## Arabidopsis thaliana Pinin/SDK/MemA protein domain-containing protein (At1g15200) [AT1G15200]

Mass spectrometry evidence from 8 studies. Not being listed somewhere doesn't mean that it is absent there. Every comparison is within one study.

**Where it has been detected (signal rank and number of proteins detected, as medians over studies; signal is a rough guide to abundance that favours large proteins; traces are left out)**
mature pollen [rank 1700 of 3700 (1 study)]
embryo [rank 1300 of 1900 (1 study)]
leaf [rank 2700 of 4300 (1 study)]
seed [rank 5300 of 7800 (1 study)]

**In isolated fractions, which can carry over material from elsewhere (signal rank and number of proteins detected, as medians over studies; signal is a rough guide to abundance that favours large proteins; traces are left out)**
leaf nuclei, nuclear extract [rank 420 of 1600 (1 study)]
inflorescence, nuclei-enriched extract [rank 710 of 3200 (1 study)]

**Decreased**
72 h white light vs 0 h (etiolated) [whole seedlings of Arabidopsis thaliana Col-0 grown 3 days in the dark]: 1.8x (n=3)

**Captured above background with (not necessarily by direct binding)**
TurboID-ROP6 pull-down vs TurboID-YFP alone, both IAA-treated [streptavidin pull-downs from 7-day-old Arabidopsis thaliana seedlings expressing TurboID-Venus-ROP6 vs streptavidin pull-downs from 7-day-old Arabidopsis thaliana seedlings expressing TurboID-YFP]: 3.8x (n=3)